## Oryza sativa ACC1 Acetyl-CoA carboxylase 1 [Q8S6N5]

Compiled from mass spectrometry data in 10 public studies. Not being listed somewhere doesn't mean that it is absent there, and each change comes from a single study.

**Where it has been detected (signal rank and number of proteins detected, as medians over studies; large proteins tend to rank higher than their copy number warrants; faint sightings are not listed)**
cultured cells	#240 of 1900 (1 study)
shoot (Oryza sativa with Rhizoctonia solani)	#360 of 4300 (1 study)
shoot	#400 of 4300 (1 study)
leaf (Oryza sativa with Magnaporthe oryzae)	#410 of 2300 (1 study)
seedling	#640 of 4200 (1 study)
leaf	#820 of 6800 (6 studies, 270 to 2900)

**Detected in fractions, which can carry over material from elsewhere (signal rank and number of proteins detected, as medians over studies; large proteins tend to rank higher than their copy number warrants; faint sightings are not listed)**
leaf, plasma membrane	#56 of 2000 (1 study)

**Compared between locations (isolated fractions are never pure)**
seed vs leaf — Oryza sativa — 4.2× lower (n=3)